# PA3295, Probable HIT family protein in Pseudomonas aeruginosa

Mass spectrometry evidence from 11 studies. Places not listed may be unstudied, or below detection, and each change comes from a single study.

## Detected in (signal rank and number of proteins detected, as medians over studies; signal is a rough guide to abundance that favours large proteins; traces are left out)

  cultured cells | rank 700 of 2800 (9 studies, middle half 540 to 840)
  cultured cells (Pseudomonas aeruginosa with Pseudomonas phage phiKZ) | rank 860 of 3300 (1 study)
  intracellular in epithelial cells (Pseudomonas aeruginosa with Homo sapiens) | rank 1900 of 4200 (1 study)

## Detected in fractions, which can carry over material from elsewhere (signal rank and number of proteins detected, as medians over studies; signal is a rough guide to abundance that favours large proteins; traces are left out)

  cultured cells, soluble fraction | rank 260 of 2200 (1 study)
  cultured cells, extracellular vesicles | rank 450 of 1800 (1 study)

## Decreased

  carbenicillin (4 h) vs untreated 4 h control — Pseudomonas aeruginosa clinical isolate LESB58 grown in cation-adjusted Mueller-Hinton broth — 1.8-fold (n=4)